## Cer 18:1;O2/24:0;O

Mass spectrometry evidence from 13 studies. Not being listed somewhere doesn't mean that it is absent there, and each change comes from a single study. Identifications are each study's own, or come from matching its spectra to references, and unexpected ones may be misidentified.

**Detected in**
brain (Mus musculus) [2 studies]
aerial parts (Arabidopsis thaliana) [1 study]
whole body (Haemonchus contortus) [1 study]
blood plasma (Homo sapiens) [1 study]
cerebrospinal fluid (Homo sapiens) [1 study]
bone (Homo sapiens) [1 study]
HCT116 spheroids (Homo sapiens) [1 study]
HT-29 spheroids (Homo sapiens) [1 study]
MIA PaCa-2 cells (Homo sapiens) [1 study]
brown adipose tissue (Mus musculus) [1 study]
feces (Mus musculus) [1 study]
small intestine (Mus musculus) [1 study]
ear skin (Mus musculus) [1 study]
blood plasma (Mus musculus) [1 study]
lung (Mus musculus) [1 study]
bone marrow-derived macrophages (Mus musculus) [1 study]
aerial parts (Solanum melongena) [1 study]

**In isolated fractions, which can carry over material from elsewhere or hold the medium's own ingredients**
skeletal muscle, mitochondria (Mus musculus) [1 study]

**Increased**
ear skin of mice at 10 weeks of age | Spade vs wild type at 10 weeks | 1.6x (n=3)
human HCT 116 colorectal cancer spheroids | cerulenin (IC50, 48 h) vs control | 1.8x (n=5)

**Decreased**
bone marrow-derived macrophages from mice | LPS plus IFNγ vs untreated | 3.3x (n=4)